**Aldo-keto reductase family 1 member C21 (Akr1c21), Mus musculus [Q91WR5]**

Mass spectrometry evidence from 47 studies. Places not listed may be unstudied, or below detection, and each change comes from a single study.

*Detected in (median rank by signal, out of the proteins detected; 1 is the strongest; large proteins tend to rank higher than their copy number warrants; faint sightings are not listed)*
kidney tubules  no. 82 of 6100 (2 studies, 75 to 89)
kidney  no. 130 of 4800 (28 studies, middle half 88 to 230)
kidney (Mus musculus with Mouse kidney parvovirus)  no. 300 of 2100 (1 study)
granulosa cells  no. 530 of 3200 (1 study)
urine  no. 280 of 610 (3 studies, 100 to 420)
glomerulus  no. 810 of 4100 (4 studies, 180 to 2100)
blood myeloid cells  no. 1300 of 6000 (1 study)
kidney cortex  no. 750 of 1800 (1 study)
glomeruli  no. 2100 of 9700 (1 study)
kidney abscess (Mus musculus with Staphylococcus aureus)  no. 1300 of 2100 (1 study)
kidney glomerulus  no. 3500 of 8800 (1 study)

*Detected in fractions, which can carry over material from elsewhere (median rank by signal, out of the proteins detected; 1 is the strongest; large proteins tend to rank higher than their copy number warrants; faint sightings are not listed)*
kidney, nuclear extract  no. 120 of 7200 (1 study)
kidney, integral membranes  no. 450 of 1700 (1 study)

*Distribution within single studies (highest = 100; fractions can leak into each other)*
kidney 100, lung 36, skeletal muscle 36, heart 32, down to spleen 17
kidney 100, brain 9, liver 7
kidney 100
kidney 100, liver 7, brain 5

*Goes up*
4 weeks vs 1 week of age [kidney of C57BL/6J mice]: 43-fold (n=10)

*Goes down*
EGF + bFGF vs bFGF alone (10-day culture) [astrocytes cultured from postnatal cerebral cortex of C57BL/6J mice]: 2.6-fold (n=4)
unilateral ureteral obstruction vs sham operation [kidney of adult mice]: 7.1-fold (n=5)
potassium-deficient diet vs normal diet [kidney of wild-type mice]: 1.6-fold (n=3)

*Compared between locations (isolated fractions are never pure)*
kidney vs liver [Mus musculus ribosomes]: quantified only in Kidney (n=4)
kidney vs brain [Mus musculus]: 11-fold higher (n=2)
kidney vs brain [Mus musculus]: 20-fold higher (n=2)
kidney vs liver, ZT10 [Mus musculus nuclear extract]: quantified only in Kidney ZT10 (n=3)
abscess vs cortex, 4 days post infection [Mus musculus]: 2.4-fold lower (n=3)
liver vs kidney [Mus musculus]: 3.3-fold lower (n=4)
liver vs brain [Mus musculus]: 1.3-fold lower (n=2)
liver vs brain [Mus musculus]: 1.4-fold higher (n=2)
lung vs kidney [Mus musculus]: quantified only in kidney (n=3)